Akkermansia muciniphila Amuc_0206 (Succinate CoA transferase) [B2UMA1]

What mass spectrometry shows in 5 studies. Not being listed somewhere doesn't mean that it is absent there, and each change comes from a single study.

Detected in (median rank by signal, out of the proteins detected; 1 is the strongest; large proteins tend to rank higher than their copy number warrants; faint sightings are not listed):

* cultured cells | #190 of 710 (3 studies, 170 to 270)
* feces (Mus musculus with Bacteroides caecimuris with Akkermansia muciniphila) | #880 of 3900 (1 study)

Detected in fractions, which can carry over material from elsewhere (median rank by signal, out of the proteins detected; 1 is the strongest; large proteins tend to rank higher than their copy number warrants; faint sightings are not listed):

* cultured cells, EV-free supernatant | #70 of 1000 (1 study)

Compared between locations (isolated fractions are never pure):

* secreted fractions of Akkermansia muciniphila culture medium | extracellular vesicles vs EV-free supernatant | 290× lower (n=3)